Title: adhfe1 (Hydroxyacid-oxoacid transhydrogenase, mitochondrial), Danio rerio [F1QPU3]

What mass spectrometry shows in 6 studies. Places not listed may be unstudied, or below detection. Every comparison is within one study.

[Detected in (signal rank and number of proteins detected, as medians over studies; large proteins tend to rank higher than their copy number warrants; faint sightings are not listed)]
- ventricle — #570 of 5000 (1 study)
- liver — #640 of 5200 (1 study)
- atrium — #730 of 5300 (1 study)
- heart — #520 of 1200 (1 study)
- heart atrium — #500 of 830 (1 study)
- sperm — #1700 of 4700 (1 study)
- larval trunk — #3200 of 5700 (1 study)